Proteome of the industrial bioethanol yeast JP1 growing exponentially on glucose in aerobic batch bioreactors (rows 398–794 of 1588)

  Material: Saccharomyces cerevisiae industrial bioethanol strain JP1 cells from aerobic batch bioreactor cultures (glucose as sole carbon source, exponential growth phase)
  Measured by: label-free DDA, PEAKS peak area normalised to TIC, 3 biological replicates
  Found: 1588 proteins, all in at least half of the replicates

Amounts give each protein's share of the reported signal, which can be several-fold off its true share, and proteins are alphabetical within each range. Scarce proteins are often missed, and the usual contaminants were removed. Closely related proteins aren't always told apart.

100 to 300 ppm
  ABF2
  ABP1
  ADH3
  ALD5
  ALT1
  APE2
  ARA1
  ATP15
  ATP17
  ATP4
  CAR2
  CAT2
  CBF5
  CBR1
  CCT2
  CCT3
  CCT6
  CCT7
  CDC33
  CIT2
  COP1
  CPR5
  CPR6
  CRC1
  CTP1
  DBP9
  DEF1
  DSF1
  EHT1
  ENO1
  ERG5
  ERG9
  FPR3
  FTR1
  FUR1
  GAR1
  GAS1
  GCN1
  GCV1
  GDI1
  GET3
  GFA1
  GGC1
  GLR1
  GRX2
  GUK1
  HAS1
  HIS5
  HMF1
  HNT1
  HRI1
  HRP1
  HSP10
  HXT3
  IDI1
  IDP2
  KES1
  LEU4
  LSP1
  MAM33
  MBF1
  MET16
  MIS1
  MLC1
  MRT4
  MVD1
  NAN1
  NCL1
  NCP1
  NDE1
  NSP1
  NUG1
  OAC1
  OLE1
  OYE2
  PAA1
  PBI2
  PDX3
  PEP4
  PGM2
  PMT1
  POL30
  PRB1
  PRE5
  PRO2
  PRX1
  PST2
  PYC2
  PYP1
  QCR8
  REI1
  RIP1
  RNA1
  RPA190
  RPC40
  RPE1
  RPL21B
  RPL33B
  RPL36B
  RPN1
  RPS28B
  SAC1
  SAC6
  SBA1
  SBP1
  SDH2
  SEC13
  SEC24
  SEC27
  SFC1
  SPF1
  SRP1
  SSA1
  TCP1
  TIM11
  TOM40
  TPA1
  TPS1
  TRX1
  TRX2
  TUB1
  TUB2
  TUP1
  UBA1
  URA1
  URA5
  VMA13
  VMA4
  VMA5
  VMA6
  VPH1
  WRS1
  YAT2
  YDJ1
  YIP3
  YNL247W
  YNR021W
  YPR010C-A
  YPT1
  YRA1
  ZPR1

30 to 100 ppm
  AAH1
  ADE8
  ADY2
  AGX1
  AIM45
  APL6
  APT1
  ARC40
  ARF2
  ARO3
  ARO7
  ARP2
  ARP3
  ATP16
  BAT2
  BCY1
  BDS1
  BGL2
  BIO2
  BMS1
  BNA3
  BRX1
  CAF20
  CAR1
  CBP6
  CCP1
  CCT4
  CCT5
  CDC3
  CHO2
  CIC1
  CIR1
  CRM1
  CRN1
  CTA1
  DAK1
  DAL2
  DBP3
  DCS1
  DJP1
  DLD2
  DNM1
  DSK2
  DUG1
  DYS1
  EIS1
  EMP24
  EMW1
  END3
  ENP1
  ERB1
  ERG1
  ERG11
  ERG12
  ERG2
  ERG3
  ERG4
  ESF1
  ETR1
  FAA4
  FCY2
  FOL2
  FPR4
  FSF1
  GCD7
  GCS1
  GDH3
  GGA2
  GLC7
  GLK1
  GLO1
  GPD1
  GPD2
  GPH1
  GPX2
  GRE3
  GRX1
  GUT2
  GVP36
  HCA4
  HCR1
  HEM1
  HEM12
  HEM2
  HMT1
  HPA3
  HSP104
  HSP12
  HSP26
  HSP82
  IDP3
  IKI3
  IMD4
  IMP4
  IRC7
  ISD11
  ISU1
  KAP95
  KRE2
  KRE33
  KTR1
  LAP3
  LEU9
  LSM6
  MAK21
  MCK1
  MDH3
  MDJ1
  MDM38
  MEF1
  MGE1
  MIC60
  MNN1
  MNP1
  MRPL22
  MRPL3
  MSS116
  MTD1
  NAB2
  NAB3
  NAP1
  NAT1
  NFS1
  NIF3
  NIP7
  NMD3
  NOP10
  NOP12
  NOP2
  NSA2
  NUP2
  ODC2
  PAM16
  PAM17
  PAM18
  PDH1
  PET10
  PHB1
  PHB2
  PMT2
  PNC1
  PPT1
  PRE10
  PRE3
  PRE8
  PRI1
  PRO3
  PRP43
  PRS1
  PRS3
  PRS5
  PUF6
  PUS1
  PWP1
  QCR10
  RAD23
  RAS2
  RHO1
  RHO3
  RIB3
  RKI1
  RLP7
  RNR1
  RPA49
  RPB2
  RPB7
  RPC19
  RPF2
  RPL13B
  RPL24B
  RPL36A
  RPL40B
  RPL42B
  RPL9A
  RPN10
  RPN2
  RPN5
  RPN7
  RPN9
  RPO21
  RPO26
  RPP1A
  RPT2
  RPT5
  RRB1
  RRP12
  RRP3
  RSM23
  RVB1
  RVB2
  RVS167
  SCL1
  SCS2
  SEC21
  SEC26
  SEC31
  SEC61
  SFM1
  SHB17
  SIS1
  SKP1
  SLC1
  SNZ2
  SPT16
  SPT5
  SRO9
  SRV2
  SSD1
  SSF1
  SSH1
  SUC2
  SVF1
  SXM1
  TFS1
  TIF4631
  TIF6
  TIM10
  TIM13
  TIM23
  TIM44
  TMA20
  TOH1
  TOM1
  TOM20
  TOM70
  TPS2
  TRM1
  TRM112
  TRP2
  TRP3
  UBC1
  URA4
  UTP15
  UTP22
  UTP4
  VMA7
  VMA8
  VPS1
  XRN1
  YAT1
  YCP4
  YKT6
  YLR179C
  YML6
  YMR099C
  YMR31
  YNL134C
  YNL208W
  YNR034W-A
  YOP1
  YPL225W
  YPR148C
  YPT31
  YPT7
  YTM1
  ZRC1